Title: TCDM_00505 (Aminopeptidase), Trypanosoma cruzi [V5BS99]

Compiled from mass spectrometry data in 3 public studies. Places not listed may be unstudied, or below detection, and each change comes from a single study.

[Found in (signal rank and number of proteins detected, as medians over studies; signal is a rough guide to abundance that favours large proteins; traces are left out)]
cultured cells — #210 of 3200 (3 studies, 200 to 270)
cultured cells (Trypanosoma cruzi with Rattus norvegicus) — #310 of 3100 (1 study)
cultured cells — #490 of 1900 (1 study)